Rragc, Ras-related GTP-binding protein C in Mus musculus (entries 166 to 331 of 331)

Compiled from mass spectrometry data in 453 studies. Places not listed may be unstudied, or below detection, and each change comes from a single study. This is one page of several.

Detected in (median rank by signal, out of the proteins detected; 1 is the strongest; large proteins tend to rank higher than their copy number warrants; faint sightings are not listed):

* CLU177 cells; no. 2400 of 4100 (1 study)
* left atrium; no. 2700 of 5300 (2 studies, 2400 to 2900)
* jejunum; no. 3200 of 7600 (2 studies, 2300 to 4200)
* right atrium; no. 2800 of 5500 (2 studies, 2500 to 3000)
* pancreatic cancer organoids; no. 2700 of 5100 (1 study)
* dentate gyrus granule cell layer; no. 2300 of 3700 (1 study)
* cortical neurons; no. 2800 of 5400 (7 studies, 1600 to 5100)
* liver; no. 2900 of 5800 (38 studies, middle half 2400 to 3300)
* neural stem cells; no. 2100 of 3100 (3 studies, 970 to 2500)
* embryonic cerebral cortex; no. 3000 of 6200 (2 studies, 2600 to 3400)
* mIMCD3 cells; no. 2800 of 5400 (1 study)
* MEF cells; no. 2800 of 5100 (1 study)
* RAW264.7 cells; no. 2800 of 5300 (3 studies, 1700 to 2900)
* brain endothelial cells; no. 2900 of 5500 (3 studies, 1700 to 3600)
* AML cells; no. 2900 of 5600 (1 study)
* lung fibroblasts; no. 3300 of 7100 (1 study)
* cortex; no. 2900 of 5400 (2 studies, 2000 to 3800)
* blood progenitor cells; no. 3600 of 8300 (1 study)
* right ventricle; no. 2800 of 4900 (2 studies, 2400 to 3200)
* muscle-tendon junction; no. 2300 of 3400 (1 study)
* intestine; no. 3600 of 7800 (2 studies, 3200 to 3900)
* testis; no. 3600 of 7800 (4 studies, 3000 to 4600)
* pancreatic epithelial cells; no. 3000 of 5400 (1 study)
* hippocampal CA pyramidal cell layer; no. 2500 of 3800 (1 study)
* bone marrow pro/pre-B cells; no. 2700 of 4200 (1 study)
* small intestine epithelium; no. 2900 of 4900 (1 study)
* BV-2 cells; no. 3300 of 6200 (3 studies, 1100 to 4100)
* cortical neurons (Mus musculus with West Nile virus); no. 2900 of 4800 (1 study)
* cardiomyocytes; no. 3200 of 5800 (2 studies, 2600 to 3800)
* quadriceps muscle; no. 2900 of 4700 (2 studies, 2200 to 3600)
* cortical GFP-negative cells; no. 2700 of 3900 (2 studies, 2100 to 3200)
* bone marrow inflammatory monocytes; no. 3500 of 6700 (1 study)
* colon; no. 3900 of 8200 (4 studies, 1800 to 4700)
* gastruloids; no. 3100 of 5000 (1 study)
* spermatocytes; no. 3600 of 7000 (1 study)
* embryonic stem cells; no. 3300 of 5900 (14 studies, middle half 3100 to 3800)
* glomerulus; no. 3500 of 6300 (3 studies, 1500 to 4200)
* intestinal organoids; no. 3000 of 4600 (1 study)
* intestinal epithelial cells; no. 3800 of 7300 (1 study)
* sperm; no. 3000 of 4600 (2 studies, 2700 to 3300)
* T-cell blasts; no. 2900 of 4100 (1 study)
* ileum; no. 3500 of 6100 (1 study)
* distal colon; no. 3600 of 6000 (1 study)
* embryo head; no. 4000 of 7400 (1 study)
* head; no. 3600 of 5800 (1 study)
* forearm bone; no. 3800 of 6400 (1 study)
* left ventricle; no. 3400 of 4900 (3 studies, 2200 to 3400)
* BMA3.1A7 cells; no. 3600 of 5500 (1 study)
* small cell lung cancer cells; no. 3700 of 5700 (1 study)
* N9 microglia; no. 3900 of 6300 (1 study)
* kidney tubules; no. 4000 of 6600 (1 study)
* proximal colon; no. 3900 of 5900 (1 study)
* cardiac outflow tract; no. 4000 of 6200 (1 study)
* round spermatids; no. 4000 of 6100 (2 studies, 3600 to 4500)
* cortical astrocytes; no. 4500 of 6500 (1 study)

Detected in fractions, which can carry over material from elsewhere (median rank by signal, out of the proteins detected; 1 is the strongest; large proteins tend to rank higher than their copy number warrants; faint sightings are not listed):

* small intestinal epithelial cells, membranes; no. 530 of 6400 (1 study)
* hepatic stellate cells, membranes; no. 530 of 3900 (1 study)
* striatum synaptosomes, synaptosomes; no. 500 of 2500 (1 study)
* small intestinal epithelial cells, cytosol; no. 730 of 4900 (1 study)
* primary myoblasts, cytoplasm; no. 820 of 3800 (1 study)
* mesothelial cells, cytosol; no. 1100 of 4200 (1 study)
* cerebral cortex, cytosol; no. 1500 of 8200 (1 study)
* striatum, synaptosomes; no. 1600 of 7800 (1 study)
* hippocampus, cytosol; no. 1600 of 7800 (1 study)
* C2C12 cells, nucleus; no. 1400 of 5800 (1 study)
* C2C12 cells, cytoplasm; no. 1600 of 6900 (1 study)
* bone marrow, cytoplasm; no. 1700 of 7300 (1 study)
* brain endothelial cells, extracellular vesicles; no. 1400 of 4900 (1 study)
* brain microvessels, microvascular fragments; no. 2100 of 9100 (1 study)
* mesothelial cells, membranes; no. 1800 of 6000 (1 study)
* bone marrow, membranes; no. 2400 of 8500 (1 study)

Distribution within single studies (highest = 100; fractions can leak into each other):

* 4-cell embryo 100, late 2-cell embryo 97, MII oocytes 94, late 1-cell embryo 87, down to blastocyst 45
* cultured microglia 100, BV-2 cells 54, microglia 38
* gonadal adipose tissue 100, subcutaneous white adipose tissue 75, brain 57, lung 46, down to liver 25
* striatum 100, septum 92, tectum 92, frontal cortex 84, down to cerebellum 37
* fractions of 4T1 cells: large extracellular vesicles 100, blebbisomes 78, 2800 g pellet 70, small extracellular vesicles 57, down to motile vesicles 29

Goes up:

* membrane fraction of bone marrow cells from INR leukemic mice co-cultured with bone marrow endothelial cells; Compound 27 Elovl1 inhibitor (7 days) vs vehicle: 1.6x (n=3)
* mouse EPP2 pancreatic cancer cells with doxycycline-induced Cas9; 50 nM rapamycin (40 h) vs DMSO in Ctu1 knockout cells: 1.5x (n=5)
* mouse embryonic stem cell-derived gastruloids; 48 h vs 0 h: 1.6x (n=3)
* mouse embryonic stem cell-derived gastruloids; 72 h vs 0 h: 1.8x (n=3)
* mouse embryonic stem cell-derived gastruloids; 96 h vs 0 h: 1.9x (n=3)
* mouse embryonic stem cell-derived gastruloids; 120 h vs 0 h: 1.9x (n=3)
* inguinal white adipose tissue of adult male C57BL/6J mice; high-fat diet-induced obesity vs chow-fed control: 2x (n=5)
* whole lenses of postnatal day 1 C57BL/6J mice vs whole lenses of embryonic day 15.5 C57BL/6J mice; postnatal day 1 vs embryonic day 15.5, wild type: 1.5x (n=3)
* whole lenses of postnatal day 30 C57BL/6J mice vs whole lenses of postnatal day 1 C57BL/6J mice; postnatal day 30 vs postnatal day 1, wild type: 1.9x (n=3)
* livers of adult female mice after 24 h fasting; hepatocyte Tsc1 knockout vs wild type: 1.4x (n=4)
* liver of mice; liver-specific Lonp1 knockout vs wild type: 1.5x (n=3)
* cytoplasmic fraction of livers from 3-month-old C57BL/6 mice; hepatocyte-specific Atg7 knockout vs control: 2x
* quiescent primary lung fibroblasts from mice, grown to confluence in culture; 450 mOsm/l medium vs 350 mOsm/l control, both at 37 °C: 1.4x (n=2)
* mouse embryonic fibroblast (MEF) cells; osmotic stress (sucrose 450 mosm/L, 24 h) vs control medium, both Bpgm knockdown: 1.5x (n=5)
* acutely isolated (CD11b MACS) microglia from mice; Cln3Δex7/8 homozygous vs control, at 3 months of age: 1.8x (n=5)
* oocytes isolated from mouse ovaries; postnatal day 15 vs day 10: 1.9x (n=6)
* pancreatic islets of female mice; beta-cell Vps41 knockout vs floxed control: 1.6x (n=3)

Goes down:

* B cells purified from lymph nodes of adult C57BL/6 mice; anti-CD40 + IL-4 (40 h) vs naive: 1.5x (n=3)
* B cells purified from lymph nodes of adult C57BL/6 mice; anti-IgM + IL-4 (40 h) vs naive: 1.6x (n=3)
* blastocysts from C57BL/6J female x PWK/PhJ male mice, cultured in vitro from 8-cell embryos vs full-grown oocytes of C57BL/6J female mice; blastocyst vs full-grown oocyte: 1.8x (n=2)
* brown adipose tissue of mice; Emc3 knockout vs floxed control: 1.5x (n=3)
* EpCAM+ colonic epithelial cells sorted from distal colon of C57BL/6 mice; wild-type C. rodentium-attached cells (6 dpi) vs uninfected: 1.4x (n=3)
* EpCAM+ colonic epithelial cells sorted from distal colon of C57BL/6 mice; CRM12 C. rodentium-attached cells (6 dpi) vs uninfected: 1.3x (n=3)
* mouse embryonic fibroblasts and early iPSC colonies during reprogramming with Yamanaka factors; day 3 vs day 0 of reprogramming, wild-type: 1.9x (n=3)
* hearts of mice; Rbm20-R636Q homozygous (DCM) vs wild type, both given PBS: 1.4x (n=4)
* immortalized mouse macrophages with CRISPR MARCKS knockout; LPS (6 h) vs untreated, in MARCKS knockout cells: 1.9x (n=3)
* immortalized mouse macrophages with CRISPR MARCKS knockout; LPS (24 h) vs untreated, in MARCKS knockout cells: 1.7x (n=3)
* intestinal epithelial cells isolated from the colon of mice; wild-type Citrobacter rodentium infection vs uninfected: 1.4x (n=2)
* livers of adult female mice after 24 h fasting; hepatocyte Tsc1 knockout with RagA GTP vs wild type: 1.4x (n=4)
* oocyte-like cells (mini-oocytes) induced in culture from mouse embryonic stem cells vs fully grown oocytes collected from ovaries of mice; 4F mini-oocytes (day 21) vs in vivo fully grown oocytes: 6.4x (n=3)
* oocyte-like cells (mini-oocytes) induced in culture from mouse embryonic stem cells vs fully grown oocytes collected from ovaries of mice; 8F mini-oocytes (day 21) vs in vivo fully grown oocytes: 4.8x (n=3)
* sorted male germ cells from mouse testis; zygotene vs leptotene spermatocytes: 1.5x (n=3)
* sorted male germ cells from mouse testis; early pachytene vs zygotene spermatocytes: 2.7x (n=3)

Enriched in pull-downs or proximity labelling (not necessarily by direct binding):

* streptavidin pull-downs from L3-L5 dorsal root ganglia of adult mice fed biotin water; Advillin-Cre TurboID vs Cre-negative control, both given biotin water: quantified only in TurboID neurons (n=8)
* anti-FLAG pull-downs from mouse embryonic fibroblasts; HDAC1-FLAG pull-down vs control pull-down: 2.2x (n=4)
* anti-HA pull-downs from immortalized mouse embryonic fibroblasts; LysoTag lysosome IP vs mock IP, wild-type VPS35: 19x (n=6)
* anti-HA pull-downs from immortalized mouse embryonic fibroblasts; LysoTag lysosome IP vs mock IP, VPS35 D620N: 20x (n=6)
* anti-HA pull-downs from homozygous VPS35 D620N knock-in mouse embryonic fibroblasts; LysoTag lysosome IP vs mock IP: 11x (n=6)
* streptavidin pull-downs from medial forebrain bundle of adult mice with APEX2 expressed in dopaminergic neurons; APEX2 labeling vs APEX2-negative control: quantified only in MFB APEX2 (n=4)
* anti-HA lysosome immunoprecipitates from mouse Neuro-2a neuroblastoma cells; TMEM192-3xHA anti-HA LysoIP vs untagged background, cells without human APOE: 33x (n=3)
* anti-HA lysosome immunoprecipitates from mouse Neuro-2a neuroblastoma cells; TMEM192-3xHA anti-HA LysoIP vs untagged background, cells expressing human APOE3: 38x (n=3)
* anti-HA lysosome immunoprecipitates from mouse Neuro-2a neuroblastoma cells; TMEM192-3xHA anti-HA LysoIP vs untagged background, cells expressing human APOE4: 87x (n=3)
* streptavidin pull-downs from ventral midbrain of adult mice with APEX2 expressed in dopaminergic neurons; APEX2 labeling vs APEX2-negative control: quantified only in VM APEX2 (n=4)

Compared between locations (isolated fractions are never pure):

* extracellular vesicles from mouse 4T1 breast cancer cells; MoVes vs small EVs: 1.7x lower (n=3)
* extracellular vesicles from mouse 4T1 breast cancer cells; MoVes vs large EVs: 4x lower (n=3)
* Mus musculus; cerebellum vs frontal cortex: 2x lower (n=8)
* Mus musculus; cTECs vs mTECs: 1.5x higher (n=3)
* Mus musculus; dorsal spinal cord vs dorsal root ganglia: 1.7x lower (n=6)
* Mus musculus nuclear extract; kidney vs liver, ZT4: 1.9x higher (n=3)
* Mus musculus nuclear extract; kidney vs liver, ZT7: 2.2x higher (n=3)
* Mus musculus nuclear extract; kidney vs liver, ZT10: 2.7x higher (n=3)
* Mus musculus; liver vs brain: 1.4x lower (n=2)
* Mus musculus nuclear extract; lung vs liver, ZT7: 3.1x higher (n=3)
* Mus musculus T-cell blasts; TIS vs parental cell lysate: 2.2x higher (n=3)
* soleus muscle of mice, dissected into parts; tendon vs muscle-tendon junction: 3.2x higher (n=4)

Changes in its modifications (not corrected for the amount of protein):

* S15 phosphorylation (Q99K70): mouse 3T3-L1 adipocytes differentiated in culture; dexamethasone vs untreated, both insulin-stimulated: 1.6x lower (n=4)
* S15 phosphorylation (Q99K70): mouse Ba/F3 cells expressing FLT3-ITD with the insertion in the juxtamembrane domain; quizartinib (24 h) vs untreated: 2.6x lower (n=4)
* S15 phosphorylation (Q99K70): ULK1/ULK2 double knockout mouse embryonic fibroblasts; HBSS starvation (1 h) vs fed DMEM, in ULK1-re-expressing cells: 1.6x lower (n=5)
* S15 phosphorylation (Q99K70): ULK1/ULK2 double knockout mouse embryonic fibroblasts; human ULK1 re-expression vs vector control, both starved in HBSS: 2x higher (n=5)
* S15 phosphorylation (Q99K70): mouse embryonic stem cells (E14TG2a) differentiated towards epiblast-like cells; 1 h of epiblast-like cell induction vs untreated: 4.6x higher (n=4)
* S15 phosphorylation (Q99K70): mouse embryonic stem cells (E14TG2a) differentiated towards epiblast-like cells; 24 h of epiblast-like cell induction vs untreated: 6.1x higher (n=4)
* S15 phosphorylation (Q99K70): quiescent primary lung fibroblasts from mice, grown to confluence in culture; 450 mOsm/l medium vs 350 mOsm/l control, both at 37 °C: 1.5x higher (n=2)
* S2 phosphorylation (Q99K70): 3T3-L1 adipocytes differentiated in culture from fibroblasts; insulin stimulation vs no insulin, both untreated: 8.5x higher (n=4)
* S2 phosphorylation (Q99K70): mouse 3T3-L1 adipocytes differentiated in culture; insulin (100 nM, 10 min) vs no insulin, in MPQ-treated cells: quantified only in MPQ insulin (n=4)
* S2 phosphorylation (Q99K70): mouse 3T3-L1 adipocytes differentiated in culture; chronic insulin vs untreated, both insulin-stimulated: 1.9x lower (n=4)
* S2 phosphorylation (Q99K70): mouse Ba/F3 cells expressing FLT3-ITD with the insertion in the tyrosine kinase domain; quizartinib (24 h) vs untreated: 4.1x lower (n=4)
* S2 phosphorylation (Q99K70): mouse embryonic stem cells (E14TG2a) differentiated towards epiblast-like cells; 1 h of epiblast-like cell induction vs untreated: 6.6x higher (n=4)
* S2 phosphorylation (Q99K70): mouse embryonic stem cells (E14TG2a) differentiated towards epiblast-like cells; 6 h of epiblast-like cell induction vs untreated: 6.9x higher (n=4)
* S2 phosphorylation (Q99K70): mouse embryonic stem cells (E14TG2a) differentiated towards epiblast-like cells; 24 h of epiblast-like cell induction vs untreated: 9.1x higher (n=4)
* S2 phosphorylation (UID125237): mouse IB10 embryonic stem cells; 0.1 Gy X-rays vs unirradiated, 24 h after irradiation: 1.7x higher (n=6)
* S21 phosphorylation (Q99K70): mouse embryonic stem cells (E14TG2a) differentiated towards epiblast-like cells; 6 h of epiblast-like cell induction vs untreated: 8.6x higher (n=4)
* S21 phosphorylation (Q99K70): mouse embryonic stem cells (E14TG2a) differentiated towards epiblast-like cells; 24 h of epiblast-like cell induction vs untreated: 12x higher (n=4)
* S381 phosphorylation (Q99K70): mouse 3T3-L1 adipocytes differentiated in culture; dexamethasone vs untreated, both unstimulated: 5.2x higher (n=4)
* S381 phosphorylation (Q99K70): mouse 3T3-L1 adipocytes differentiated in culture; antimycin A vs untreated, both unstimulated: 23x higher (n=4)
* S381 phosphorylation (Q99K70): Erk1-knockout, Erk2-null mouse embryonic stem cells expressing analogue-sensitive Erk2 Q103A and inducible cRAF-ErT2; 4OHT induction of cRAF-ErT2 (2 h) vs non-induced, both with DMSO: 1.8x lower (n=3)
* S94 phosphorylation (Q99K70): mouse 3T3-L1 adipocytes differentiated in culture; dexamethasone vs untreated, both insulin-stimulated: 2.9x lower (n=4)
* S94 phosphorylation (Q99K70): mouse 3T3-L1 adipocytes differentiated in culture; dexamethasone vs untreated, both unstimulated: 3.5x lower (n=4)
* S94 phosphorylation (Q99K70): mouse Ba/F3 cells expressing FLT3-ITD with the insertion in the juxtamembrane domain; quizartinib (24 h) vs untreated: 2.2x higher (n=4)
* T10 phosphorylation (Q99K70): mouse 3T3-L1 adipocytes differentiated in culture; insulin (100 nM, 10 min) vs no insulin, in control cells: 18x higher (n=6)
* T10 phosphorylation (Q99K70): mouse 3T3-L1 adipocytes differentiated in culture; insulin (100 nM, 10 min) vs no insulin, in dexamethasone-treated cells: 6.5x higher (n=4)
* T10 phosphorylation (Q99K70): mouse 3T3-L1 adipocytes differentiated in culture; insulin (100 nM, 10 min) vs no insulin, in MPQ-treated cells: 8.5x higher (n=4)
* T10 phosphorylation (Q99K70): mouse 3T3-L1 adipocytes differentiated in culture; chronic insulin vs untreated, both insulin-stimulated: 2.5x lower (n=4)
* T10 phosphorylation (Q99K70): mouse 3T3-L1 adipocytes differentiated in culture; antimycin A vs untreated, both insulin-stimulated: 2.7x lower (n=4)
* T393 phosphorylation (Q99K70): mouse 3T3-L1 adipocytes differentiated in culture; insulin (100 nM, 10 min) vs no insulin, in control cells: quantified only in control insulin (n=6)
* T393 phosphorylation (Q99K70): mouse 3T3-L1 adipocytes differentiated in culture; insulin (100 nM, 10 min) vs no insulin, in dexamethasone-treated cells: quantified only in dex insulin (n=4)
* T393 phosphorylation (Q99K70): mouse 3T3-L1 adipocytes differentiated in culture; insulin (100 nM, 10 min) vs no insulin, in MPQ-treated cells: quantified only in MPQ insulin (n=4)
* T95 phosphorylation (Q99K70): mouse 3T3-L1 adipocytes differentiated in culture; dexamethasone vs untreated, both insulin-stimulated: 2x lower (n=4)
* Y5 phosphorylation (Q99K70): mouse 3T3-L1 adipocytes differentiated in culture; dexamethasone vs untreated, both insulin-stimulated: 2x lower (n=4)
* Y5 phosphorylation (Q99K70): mouse 3T3-L1 adipocytes differentiated in culture; antimycin A vs untreated, both insulin-stimulated: 1.6x lower (n=4)
* Y5 phosphorylation (Q99K70): mouse 3T3-L1 adipocytes differentiated in culture; dexamethasone vs untreated, both unstimulated: 1.7x lower (n=4)